Title: Putative transcriptional regulator (BT_1358), Bacteroides thetaiotaomicron [Q8A816]

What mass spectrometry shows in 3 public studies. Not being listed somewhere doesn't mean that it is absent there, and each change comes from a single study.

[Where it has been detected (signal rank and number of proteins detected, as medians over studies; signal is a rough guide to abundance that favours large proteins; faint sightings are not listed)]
cultured cells [no. 870 of 2000 (2 studies, 710 to 1000)]
cultured cells (Bacteroides thetaiotaomicron with Agathobacter rectalis) [no. 1300 of 2000 (1 study)]

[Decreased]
Bacteroides thetaiotaomicron VPI-5482 cultures in minimal medium | mucin vs glucose as sole carbon source | 3.4× (n=3)
whole cells of Bacteroides thetaiotaomicron VPI-5482 | rokA (glucokinase) deletion vs wild type | 1.6× (n=5)
whole cells of Bacteroides thetaiotaomicron VPI-5482 | rokA deletion in ppGpp0 background vs ppGpp0 alone | 1.7× (n=6)